Title: IMPDH – Inosine-5'-monophosphate dehydrogenase in Chlorocebus sabaeus

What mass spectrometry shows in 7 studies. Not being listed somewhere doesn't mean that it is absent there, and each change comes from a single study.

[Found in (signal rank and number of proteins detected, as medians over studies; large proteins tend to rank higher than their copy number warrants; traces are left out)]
- Vero E6 cells: rank 390 of 5100 (2 studies, 270 to 510)
- Vero E6 cells (Chlorocebus sabaeus with Severe acute respiratory syndrome coronavirus 2): rank 370 of 2900 (6 studies, 180 to 850)
- COS-7 cells: rank 730 of 7900 (1 study)